## glpC Anaerobic glycerol-3-phosphate dehydrogenase subunit C in Escherichia coli

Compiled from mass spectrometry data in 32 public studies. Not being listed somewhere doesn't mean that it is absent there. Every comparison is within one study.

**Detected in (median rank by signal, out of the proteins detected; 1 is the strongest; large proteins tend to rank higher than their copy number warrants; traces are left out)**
• biofilm | rank 620 of 2400 (1 study)
• cultured cells | rank 610 of 1900 (24 studies, middle half 440 to 1000)
• cultured cells (Escherichia coli with Escherichia virus T7) | rank 780 of 2700 (1 study)
• cultured cells (Escherichia coli with Eggerthella lenta) | rank 750 of 1300 (1 study)
• cultured cells (Escherichia coli with Escherichia phage hildybeyeler) | rank 1300 of 2400 (1 study)

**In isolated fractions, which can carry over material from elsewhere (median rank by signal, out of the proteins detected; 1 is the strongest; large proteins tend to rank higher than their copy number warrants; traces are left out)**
• cultured cells, Tris/SDS-soluble fraction | rank 92 of 650 (1 study)
• cultured cells, Tris/Triton X-100-soluble fraction | rank 130 of 820 (1 study)
• cultured cells, membrane vesicles, gradient fraction 2 | rank 150 of 760 (1 study)
• cultured cells, membrane vesicles, gradient fraction 3 | rank 250 of 1600 (1 study)
• cultured cells, membrane vesicles, gradient fraction 4 | rank 290 of 2000 (1 study)
• cultured cells, membrane vesicles, gradient fraction 5 | rank 320 of 2000 (1 study)
• cultured cells, membrane vesicles, gradient fraction 6 | rank 340 of 2000 (1 study)
• cultured cells, membrane vesicles, gradient fraction 7 | rank 350 of 2000 (1 study)
• cultured cells, membranes | rank 350 of 2000 (1 study)
• cultured cells, membrane vesicles, gradient fraction 8 | rank 360 of 2000 (1 study)
• cultured cells, membrane vesicles, gradient fraction 11 | rank 370 of 1900 (1 study)
• cultured cells, membrane vesicles | rank 340 of 1500 (1 study)

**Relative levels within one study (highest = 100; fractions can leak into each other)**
• fractions of cultured cells: Tris/SDS-soluble fraction 100, Tris/Triton X-100-soluble fraction 89, Tris-soluble fraction 12

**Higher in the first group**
• biofilms of Escherichia coli strain Ec775 | TMN vs water control | 2-fold (n=4)
• Escherichia coli K-12 cultures grown in LB | carbon starvation (4 h in M9 salts without carbon) vs exponential growth in LB | 7.4-fold (n=2)
• Escherichia coli K-12 DH5α cells grown in M9LB medium | early stationary phase vs exponential phase | 6.8-fold (n=3)
• Escherichia coli ATCC 25922 grown to early stationary phase in Mueller-Hinton broth | nitroxoline-resistant mutant M1 vs wild type | 2-fold (n=4)
• Escherichia coli ATCC 25922 grown to early stationary phase in Mueller-Hinton broth | nitroxoline-resistant mutant M7 vs wild type | 2-fold (n=4)

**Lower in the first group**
• Escherichia coli K-12 MG1655 cells | L31 deletion vs wild type | 5.5-fold (n=3)
• Escherichia coli MG1655 cells grown in LB | dnaKJ deletion vs wild type | 3.9-fold (n=2)
• Escherichia coli MG1655 cells grown in LB | dnaKJ and lon deletion vs wild type | 2.6-fold (n=2)
• Escherichia coli BW25113 cultures | CP4-57 prophage deletion vs wild type, mid-log in LB | 1.7-fold (n=3)
• Escherichia coli BW25113 cultures | ssrA deletion vs wild type, mid-log in LB | 1.6-fold (n=3)
• Escherichia coli BW25113 cultures carrying the pMW118 vector | CP4-57 prophage deletion vs wild type, both with pMW118 vector | 2.1-fold (n=3)
• Escherichia coli BW25113 cultures carrying the pMW118 vector | ssrA deletion vs wild type, both with pMW118 vector | 2.4-fold (n=3)
• Escherichia coli K-12 cells growing in LB | 90 min outgrowth vs stationary phase (0 min) | 6-fold (n=2)
• Escherichia coli BW25113 cells grown anaerobically in LB with nitrate | 2,2'-dipyridyl (iron chelation) vs no chelator, in tusA deletion | quantified only in ΔtusA (n=3)
• Escherichia coli BW25113 cells grown in Mueller Hinton broth, stationary phase | tolC ybjP double deletion vs wild type, stationary phase | quantified only in WT stationary (n=3)

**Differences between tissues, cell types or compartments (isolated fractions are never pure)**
• Escherichia coli K-12 MG1655 cells grown in LB to early stationary phase | Tris/Triton X-100-soluble fraction vs Tris-soluble fraction | 11-fold higher (n=3)
• Escherichia coli K-12 MG1655 cells grown in LB to early stationary phase | Tris/SDS-soluble fraction vs Tris-soluble fraction | 8.7-fold higher (n=3)